Myosin phosphatase Rho-interacting protein isoform X2 (mprip), Danio rerio [A0A8M3BDY0]

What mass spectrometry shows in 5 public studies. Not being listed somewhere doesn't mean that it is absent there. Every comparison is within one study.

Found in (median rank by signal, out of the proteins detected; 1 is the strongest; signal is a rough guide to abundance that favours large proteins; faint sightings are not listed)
- PAC2 cells | no. 2500 of 6400 (1 study)
- liver | no. 2800 of 5200 (1 study)
- larval trunk | no. 3400 of 6800 (1 study)
- ventricle | no. 3500 of 5000 (1 study)
- embryo | no. 4400 of 7700 (1 study)